SPCC24B10.16c (Uncharacterized protein C24B10.16c) in Schizosaccharomyces pombe [Q9P7J0]

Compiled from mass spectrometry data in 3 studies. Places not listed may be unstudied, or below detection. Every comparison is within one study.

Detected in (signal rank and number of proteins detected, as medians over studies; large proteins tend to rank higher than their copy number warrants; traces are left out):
• cultured cells; #1900 of 3600 (1 study)

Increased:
• phosphate-free medium for 24 h vs before starvation — Schizosaccharomyces pombe whole-cell lysates — 1.5x
• phosphate starvation for 12 h vs phosphate-replete medium — culture medium of Schizosaccharomyces pombe cells grown in defined synthetic medium for 12 h — 3.8x (n=3)